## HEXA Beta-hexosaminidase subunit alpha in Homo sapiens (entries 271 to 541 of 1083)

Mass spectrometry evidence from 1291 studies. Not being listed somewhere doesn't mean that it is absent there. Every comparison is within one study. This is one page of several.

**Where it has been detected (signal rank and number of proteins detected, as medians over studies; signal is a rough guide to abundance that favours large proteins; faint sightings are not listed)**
MCF-7 cells: no. 1200 of 4700 (29 studies, middle half 950 to 1700)
HFF-1 cells (Homo sapiens with Monkeypox virus): no. 990 of 3000 (1 study)
GP2d cells: no. 1400 of 6200 (1 study)
testis: no. 1400 of 5700 (1 study)
metastatic pancreatic ductal adenocarcinoma tumor: no. 1500 of 7000 (1 study)
CHME3 cells: no. 1100 of 3800 (1 study)
SK-N-SH cells: no. 1000 of 3300 (1 study)
SiHa cells: no. 700 of 1400 (1 study)
MRC-5 cells: no. 900 of 2400 (2 studies, 660 to 1100)
kidney tubulointerstitium: no. 1500 of 6800 (1 study)
Caki-1 cells: no. 1100 of 3400 (1 study)
meninges: no. 1000 of 3100 (1 study)
iris: no. 980 of 2800 (1 study)
fibroblastic foci: no. 680 of 1300 (1 study)
AML cells: no. 1400 of 5800 (4 studies, 770 to 2600)
Flp-In 293 cells: no. 1600 of 7700 (1 study)
metastatic tumor: no. 860 of 2100 (1 study)
olfactory neuroepithelial cells: no. 1000 of 2900 (1 study)
bile: no. 850 of 2000 (2 studies, 800 to 900)
THP-1 macrophages: no. 1200 of 4000 (10 studies, middle half 840 to 1700)
HAP1 cells: no. 1600 of 7000 (12 studies, middle half 1500 to 1900)
U1 cells (Homo sapiens with Human immunodeficiency virus 1): no. 1500 of 6400 (1 study)
pancreatic cancer cells: no. 1500 of 6300 (3 studies, 1100 to 4100)
DKFZ-BT66 cells: no. 1400 of 5700 (1 study)
JJN-3 cells: no. 1700 of 8400 (1 study)
skin: no. 1100 of 3400 (9 studies, middle half 960 to 1300)
cytotrophoblast progenitor cells: no. 1000 of 2900 (1 study)
mature scar: no. 720 of 1400 (1 study)
CD8+ T cells: no. 960 of 2500 (2 studies, 210 to 1700)
nasal secretions: no. 710 of 1400 (1 study)
SD-1 cells: no. 1400 of 5700 (1 study)
OVCAR-3 cells: no. 1800 of 8700 (2 studies, 1500 to 2100)
urothelial tumor cells: no. 1200 of 3700 (1 study)
MM.1S cells: no. 1400 of 5600 (8 studies, middle half 930 to 1600)
patient-derived glioblastoma cells: no. 1200 of 4100 (1 study)
mesenchymal stem cells: no. 1300 of 4800 (4 studies, 460 to 2900)
lung alveoli: no. 790 of 1700 (1 study)
dermal lymphatic endothelial cells: no. 1300 of 4600 (1 study)
iPSC-derived neural cells: no. 1800 of 8300 (1 study)
monocyte-derived dendritic cells: no. 890 of 2100 (1 study)
amniotic fluid: no. 810 of 1700 (2 studies, 800 to 820)
lung: no. 1200 of 4000 (8 studies, middle half 760 to 1300)
iPSC-derived midbrain progenitor cells: no. 1600 of 6700 (1 study)
MEG-01 cells: no. 1700 of 7300 (2 studies, 1500 to 1800)
SUM159PT cells: no. 1500 of 5600 (5 studies, 1200 to 2800)
urothelial tumoroids: no. 1200 of 3800 (1 study)
sputum: no. 730 of 1400 (4 studies, 260 to 890)
ovarian tumor: no. 1700 of 7300 (3 studies, 1300 to 1700)
HepG2 cells: no. 1500 of 5800 (21 studies, middle half 1100 to 1700)
SKM-1 cells: no. 1500 of 6000 (1 study)
fibroblasts (Homo sapiens with Murine respirovirus): no. 1700 of 7300 (1 study)
osteosarcoma cells: no. 1700 of 7100 (1 study)
CuFi-5 cells: no. 1200 of 3700 (1 study)
GSC456 glioblastoma stem cells: no. 1700 of 7000 (1 study)
tear fluid and conjunctival cells: no. 660 of 1100 (1 study)
SIG-M5 cells: no. 1500 of 5800 (1 study)
HPAC cells: no. 1600 of 6100 (1 study)
jejunal enterocytes: no. 1600 of 6200 (1 study)
HT-29 cells: no. 1800 of 7500 (5 studies, 1500 to 3600)
liver: no. 1400 of 4700 (19 studies, middle half 1300 to 1600)
LNCaP AI cells: no. 1700 of 6700 (1 study)
mesangial cells: no. 1700 of 6800 (1 study)
cortical organoids: no. 1400 of 4900 (4 studies, 1300 to 2400)
KM12L4a cells: no. 1500 of 5600 (1 study)
trophoblast stem cells: no. 1500 of 5200 (2 studies, 1100 to 1800)
NCI-H292 cells: no. 920 of 2000 (1 study)
inner annulus fibrosus: no. 640 of 970 (1 study)
BxPC-3 cells: no. 1200 of 3300 (3 studies, 1200 to 1600)
SNU-387 cells: no. 1600 of 6300 (2 studies, 1500 to 1700)
low-density neutrophils: no. 1200 of 3200 (1 study)
colorectal tumor: no. 1300 of 4000 (5 studies, 920 to 1800)
primary hepatocytes: no. 1500 of 5400 (2 studies, 1100 to 2000)
thoracic aorta: no. 1700 of 6800 (1 study)
breast tumor: no. 1300 of 4100 (7 studies, 570 to 2900)
gastric tumor tissue: no. 820 of 1500 (1 study)
carotid artery: no. 980 of 2200 (1 study)
medulloblastoma: no. 1900 of 7700 (2 studies, 1700 to 2100)
myoblasts (Homo sapiens with Zika virus): no. 1200 of 3300 (1 study)
QH cells: no. 1300 of 3500 (1 study)
OKF6/TERT1 cells: no. 1400 of 4100 (1 study)
KG-1 cells: no. 1700 of 6000 (1 study)
RCC4 cells: no. 1700 of 6300 (1 study)
293T cells (Homo sapiens with Severe acute respiratory syndrome coronavirus 2): no. 1900 of 7600 (1 study)
myoblasts: no. 1200 of 3400 (1 study)
NB1 cells: no. 2000 of 8300 (2 studies, 1900 to 2000)
BEAS-2B cells: no. 1100 of 2500 (3 studies, 620 to 1800)
mitral valve: no. 1200 of 3000 (1 study)
placenta: no. 860 of 1600 (3 studies, 610 to 1400)
BE(2)-C cells: no. 1900 of 7400 (1 study)
granulosa cells: no. 1400 of 4000 (4 studies, 800 to 1600)
pancreatic stellate cells: no. 1400 of 4200 (1 study)
myotubes: no. 1300 of 3700 (2 studies, 1200 to 1500)
heart left ventricle: no. 1600 of 5500 (3 studies, 1400 to 2300)
kidney cortex: no. 1500 of 4600 (2 studies, 1100 to 1900)
MelJuSo cells: no. 1600 of 5000 (2 studies, 1300 to 1800)
Expi293F cells: no. 1300 of 3400 (1 study)
prostate cancer cells: no. 2000 of 8400 (2 studies, 1600 to 2400)
T24 cells: no. 1700 of 6400 (2 studies, 1400 to 2100)
A549 cells (Homo sapiens with Human adenovirus C serotype 5): no. 1600 of 5600 (1 study)
cerebral organoids: no. 1700 of 5700 (8 studies, middle half 1000 to 1900)
HFFF-TERT fibroblasts (Homo sapiens with Human betaherpesvirus 5): no. 1800 of 7000 (2 studies, 1300 to 2400)
AC16 cells: no. 1800 of 6500 (2 studies, 1200 to 2300)
skeletal muscle: no. 1500 of 4700 (3 studies, 720 to 2800)
SH-SY5Y cells: no. 1900 of 7500 (12 studies, middle half 1700 to 2400)
SK-N-SH cells (Homo sapiens with Japanese encephalitis virus): no. 1300 of 3200 (1 study)
SaOS-2 cells: no. 1900 of 7000 (1 study)
cancer cell lines: no. 1800 of 6600 (1 study)
NCI-H2030 cells: no. 1700 of 5600 (2 studies, 1000 to 2300)
stem cell-derived cardiomyocyte aggregates: no. 1400 of 4000 (1 study)
KBM-7 cells: no. 1900 of 7500 (1 study)
A549 cells (Homo sapiens with Severe acute respiratory syndrome coronavirus 2): no. 1300 of 3600 (3 studies, 1200 to 2400)
brainstem organoids: no. 1200 of 3000 (1 study)
HLE-B3 cells: no. 1500 of 4600 (1 study)
Huh7 cells: no. 1900 of 7300 (10 studies, middle half 1400 to 2600)
VM-Cub-1 cells: no. 1100 of 2400 (1 study)
Hs 578T cells: no. 1700 of 5800 (1 study)
lymphoma cell lines: no. 2200 of 9100 (1 study)
bronchial epithelial cells (Homo sapiens with Severe acute respiratory syndrome-related coronavirus): no. 1700 of 5400 (1 study)
Caco-2 cells (Homo sapiens with Severe acute respiratory syndrome coronavirus 2): no. 1600 of 5200 (3 studies, 1100 to 1800)
BJ-5ta cells: no. 1800 of 6400 (1 study)
brain microvascular endothelial cells: no. 1600 of 5100 (4 studies, 1400 to 2800)
monocytes: no. 1200 of 2900 (4 studies, 150 to 1800)
RPTEC/TERT1 cells: no. 1300 of 3300 (2 studies, 1300 to 1400)
subcutaneous adipose tissue: no. 1600 of 4800 (2 studies, 1100 to 2000)
SW1463 cells: no. 2100 of 8600 (1 study)
RMG-1 cells: no. 1200 of 2500 (1 study)
H460 cells: no. 1900 of 6500 (1 study)
CFPAC-1 cells: no. 1100 of 2300 (1 study)
neural stem cells: no. 2100 of 8400 (2 studies, 2000 to 2200)
KG-1a cells: no. 1800 of 6000 (1 study)
bone marrow mesenchymal stem cells: no. 1700 of 5500 (2 studies, 1600 to 1900)
stem cell-derived islets: no. 1600 of 4700 (1 study)
Huh7 cells (Homo sapiens with SARS coronavirus): no. 1900 of 6500 (1 study)
BT-549 cells: no. 1900 of 7000 (3 studies, 880 to 4000)
stratum corneum: no. 1400 of 3500 (1 study)
medulloblastoma tumor: no. 2100 of 8300 (1 study)
pericytes: no. 1900 of 6500 (1 study)
HEK293 cells: no. 1800 of 6200 (42 studies, middle half 1400 to 2200)
Huh7 cells (Homo sapiens with MERS coronavirus): no. 1900 of 6900 (1 study)
glioblastoma cells: no. 1900 of 6400 (5 studies, 560 to 2600)
fibroblasts (Homo sapiens with human cytomegalovirus): no. 1900 of 6600 (1 study)
QBI-293 cells: no. 2000 of 7000 (1 study)
ileum: no. 1400 of 3500 (1 study)
Kasumi-1 cells: no. 1600 of 4500 (3 studies, 1100 to 2000)
hepatocyte spheroids: no. 1300 of 3200 (3 studies, 1200 to 1900)
K562 cells: no. 1800 of 5900 (23 studies, middle half 1600 to 2200)
A375 cells: no. 1800 of 6000 (12 studies, middle half 1600 to 2100)
CD4+ T cells: no. 2100 of 7700 (2 studies, 1400 to 2800)
HEK293 Flp-In cells: no. 2200 of 8400 (1 study)
A431 cells: no. 2100 of 7900 (3 studies, 1400 to 3300)
oocytes: no. 1000 of 1900 (1 study)
CD34+ hematopoietic stem/progenitor cells: no. 2000 of 7000 (1 study)
OV231 cells: no. 2000 of 7200 (1 study)
HPAF-II cells: no. 1700 of 4900 (1 study)
T47D cells: no. 1700 of 5200 (6 studies, 680 to 2900)
Caco-2 cells: no. 1700 of 4900 (6 studies, 790 to 3700)
bronchial epithelial cells (Homo sapiens with Severe acute respiratory syndrome coronavirus 2): no. 1800 of 5400 (1 study)
IGROV1 cells: no. 1700 of 5200 (1 study)
BT12 cells: no. 1200 of 2400 (1 study)
SK-N-SH cells (Homo sapiens with Severe acute respiratory syndrome coronavirus 2): no. 1600 of 4600 (1 study)
peripheral blood mononuclear cells: no. 1900 of 5900 (5 studies, 220 to 2500)
OE19 cells: no. 1400 of 3200 (1 study)
HPNE cells: no. 1700 of 4900 (1 study)
SNU-C5 cells (Homo sapiens with Escherichia coli): no. 2300 of 9100 (1 study)
myocardium: no. 1300 of 2800 (1 study)
synovial membrane: no. 2000 of 7000 (1 study)
HSMM-C3 cells: no. 1600 of 4100 (1 study)
hTERT RPE-1 cells: no. 2100 of 7100 (3 studies, 1400 to 3000)
CD4+ CAR-T cells: no. 1800 of 5100 (1 study)
hematopoietic stem cells: no. 1400 of 3500 (1 study)
RPE1 cells: no. 1700 of 4600 (3 studies, 690 to 2700)
THP-1 macrophages (Homo sapiens with Vaccinia virus): no. 2100 of 7200 (1 study)
SEM cells: no. 2200 of 8100 (1 study)
anterior lens capsule: no. 1800 of 5500 (1 study)
SK-N-SH cells (Homo sapiens with West Nile virus): no. 1400 of 3200 (1 study)
HaCaT cells: no. 2300 of 8400 (3 studies, 2000 to 2700)
MOLM-13 cells: no. 1900 of 5800 (3 studies, 980 to 2200)
JHOC-5 cells: no. 2100 of 6900 (2 studies, 1500 to 2600)
HEK293T cells: no. 1900 of 5600 (37 studies, middle half 1400 to 2100)
MCF10A cells: no. 2000 of 6300 (7 studies, 1500 to 2800)
A549-hACE2 cells: no. 2000 of 6700 (1 study)
OCI-AML2 cells: no. 1800 of 5200 (2 studies, 1200 to 2400)
KYSE-270 cells: no. 2300 of 8300 (1 study)
Huh7 cells (Homo sapiens with Dengue virus): no. 1100 of 1800 (1 study)
HSC-6 cells: no. 1400 of 3200 (1 study)
HEK293A cells: no. 1600 of 4400 (1 study)
stem cell-derived cerebral organoids: no. 1900 of 5600 (1 study)
prostate cancer organoids: no. 2100 of 7100 (1 study)
iPSC-derived neurons: no. 2200 of 7500 (4 studies, 1400 to 3800)
bile duct: no. 1700 of 4600 (1 study)
sonicate fluid: no. 1300 of 2700 (1 study)
SNU-C5 cells: no. 2300 of 8000 (1 study)
A549 cells (Homo sapiens with Influenza A virus): no. 2100 of 7100 (4 studies, 1400 to 2700)
meibomian gland carcinoma cells: no. 1600 of 3800 (1 study)
pheochromocytoma cells: no. 1500 of 3600 (1 study)
THP-1 cells (Homo sapiens with Mycobacterium marinum): no. 1400 of 3100 (1 study)
MUTZ-3 cells: no. 1700 of 4200 (1 study)
cardiac microtissue: no. 1500 of 3300 (1 study)
gastric tumor stroma: no. 1000 of 1500 (1 study)
breast: no. 1300 of 2600 (3 studies, 1100 to 1400)
HFE145 cells: no. 1300 of 2400 (1 study)
NCI-H1568 cells: no. 2200 of 7200 (1 study)
Hep3B2.1-7 cells: no. 2100 of 6600 (1 study)
U-87 MG cells: no. 1900 of 5200 (4 studies, 1500 to 2100)
epithelium overlying fibroblastic foci: no. 1300 of 2500 (1 study)
T-REx-293 cells: no. 2200 of 7100 (2 studies, 1600 to 2700)
umbilical cord blood: no. 1200 of 2200 (1 study)
LN-229 cells: no. 1400 of 2900 (1 study)
MV4-11 cells: no. 2100 of 6300 (6 studies, 720 to 2600)
SK-BR-3 cells: no. 2000 of 5700 (2 studies, 1000 to 2900)
KM12 cells: no. 1900 of 5500 (2 studies, 600 to 3300)
pancreatic stroma: no. 1200 of 2000 (1 study)
tumor: no. 2100 of 6200 (1 study)
exocrine pancreas: no. 2000 of 5800 (2 studies, 1800 to 2200)
HFF cells infected with parasites (Toxoplasma gondii with Homo sapiens): no. 1700 of 4000 (1 study)
Huh7 xenograft tumor (Homo sapiens with Mus musculus): no. 1800 of 4400 (1 study)
DU145 cells: no. 2100 of 6200 (2 studies, 1300 to 2900)
U251 cells: no. 2000 of 5400 (3 studies, 870 to 2900)
SF188 cells: no. 1400 of 2800 (1 study)
embryonic stem cells: no. 2200 of 7100 (6 studies, 1400 to 3200)
iPSC-derived cortical neurons: no. 2000 of 5500 (2 studies, 1900 to 2000)
RH36 cells: no. 1700 of 4300 (1 study)
pancreas: no. 2100 of 6300 (2 studies, 2000 to 2200)
RERF-LC-KJ cells: no. 1500 of 3300 (1 study)
germinal vesicle oocytes: no. 2100 of 6000 (1 study)
CaOV3 cells: no. 1900 of 5000 (1 study)
high-grade glioma: no. 1800 of 4600 (1 study)
SW48 cells: no. 1600 of 3400 (1 study)
1BR3-hTERT cells: no. 2300 of 7400 (1 study)
UMRC-2 cells: no. 1300 of 2400 (1 study)
KMS-34 cells: no. 1800 of 4700 (1 study)
RS4;11 cells: no. 2100 of 5800 (1 study)
T-ALL cells: no. 2300 of 7500 (1 study)
Jurkat cells: no. 2200 of 6300 (16 studies, middle half 1800 to 2300)
pancreatic tumor epithelium: no. 1500 of 3200 (1 study)
MDA-MB-231-LM2 cells: no. 2000 of 5600 (1 study)
adipocytes: no. 1700 of 3700 (2 studies, 1200 to 2100)
diffuse intrinsic pontine glioma cells: no. 1400 of 2600 (1 study)
femoral artery: no. 1700 of 3600 (1 study)
A549-hACE2 cells (Homo sapiens with Severe acute respiratory syndrome coronavirus 2): no. 2200 of 6700 (1 study)
ACHN cells: no. 1600 of 3400 (1 study)
epidermis of skin equivalent: no. 1700 of 3700 (1 study)
293T cells: no. 2000 of 5400 (2 studies, 1800 to 2200)
CD4+CCR6+ T cells: no. 1900 of 5000 (1 study)
EGI-1 cells: no. 2100 of 5800 (1 study)
CD8+ CAR-T cells: no. 2200 of 6400 (1 study)
iPSC-derived podocytes: no. 1600 of 3400 (1 study)
urinary bladder: no. 1900 of 4600 (1 study)
pericytes (Homo sapiens with Severe acute respiratory syndrome coronavirus 2): no. 2200 of 6500 (1 study)
Ishikawa cells: no. 2000 of 5400 (2 studies, 1700 to 2300)
esophagus: no. 1900 of 4600 (4 studies, 520 to 3400)
oral squamous cell carcinoma: no. 1900 of 4600 (1 study)
soleus muscle: no. 2100 of 5800 (1 study)
OE33 cells: no. 1900 of 4600 (2 studies, 1700 to 2100)
U2OS cells: no. 2000 of 5000 (19 studies, middle half 1500 to 2500)
seminal vesicle: no. 1200 of 1800 (1 study)
organotypic epidermis: no. 2300 of 6700 (1 study)
THP-1 cells (Homo sapiens with Semliki Forest virus): no. 2000 of 4900 (1 study)
OCI-Ly1 cells: no. 2500 of 7900 (1 study)
pericytes (Homo sapiens with Human immunodeficiency virus 1 with Severe acute respiratory syndrome coronavirus 2): no. 2300 of 6500 (1 study)
MIA PaCa-2 cells: no. 2200 of 6100 (9 studies, middle half 1900 to 2400)
KURAMOCHI cells: no. 2000 of 5100 (1 study)
dentate gyrus: no. 2000 of 4900 (1 study)
olfactory mucosa: no. 1600 of 3300 (1 study)
interventricular septum: no. 2100 of 5400 (1 study)
HMEC-1 cells: no. 1600 of 3300 (1 study)
Huh7 cells (Homo sapiens with Severe acute respiratory syndrome coronavirus 2): no. 2200 of 5900 (2 studies, 1900 to 2500)
meningioma: no. 1300 of 2100 (1 study)
HCT-15 cells: no. 2200 of 5900 (2 studies, 1400 to 3000)
A2780 cells: no. 2500 of 7300 (3 studies, 1700 to 2800)
ascending colon: no. 1400 of 2300 (1 study)